## TG 18:1_18:3_22:5

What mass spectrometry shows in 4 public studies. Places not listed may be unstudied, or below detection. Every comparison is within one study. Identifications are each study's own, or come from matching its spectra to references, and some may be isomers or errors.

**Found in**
skeletal muscle (Danio rerio)  1 study
white adipose tissue (Homo sapiens)  1 study
mPDAC1 cells (Mus musculus)  1 study
pancreatic cancer cells (Mus musculus)  1 study

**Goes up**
LPS (5 h) vs vehicle — liver of pregnant mice at gestational day 17 — 1.6× (n=7)
alpha-eleostearic acid (50 uM, 24 h) vs vehicle, in RPMI — mouse pancreatic ductal adenocarcinoma mPDAC1 cells cultured in RPMI — 2.3× (n=3)
alpha-eleostearic acid (50 uM, 24 h) vs vehicle, in TIFM — mouse pancreatic ductal adenocarcinoma mPDAC1 cells cultured in tumor interstitial fluid medium (TIFM) — 4.4× (n=3)
alpha-eleostearic acid (50 uM, 24 h) vs vehicle, in TIFM plus arginine — mouse pancreatic ductal adenocarcinoma mPDAC1 cells cultured in TIFM supplemented with arginine (1.149 mM) — 3.6× (n=3)
tung oil-BSA vs fatty acid-free BSA, cells in TIFM — mouse mPDAC1 pancreatic cancer cells cultured in TIFM (tumor interstitial fluid medium) — 2.1× (n=3)

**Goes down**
lipid-depleted vs lipid-replete serum, in RPMI — KrasG12D; Trp53-null mouse pancreatic ductal adenocarcinoma cells (mPDAC1) cultured in RPMI-1640 — 6.3× (n=3)
lipid-depleted vs lipid-replete serum, in TIFM — KrasG12D; Trp53-null mouse pancreatic ductal adenocarcinoma cells (mPDAC1) cultured in TIFM — 29× (n=3)
lipid-depleted vs lipid-replete serum, in TIFM + arginine — KrasG12D; Trp53-null mouse pancreatic ductal adenocarcinoma cells (mPDAC1) cultured in TIFM supplemented with 1.149 mM arginine — 9.9× (n=3)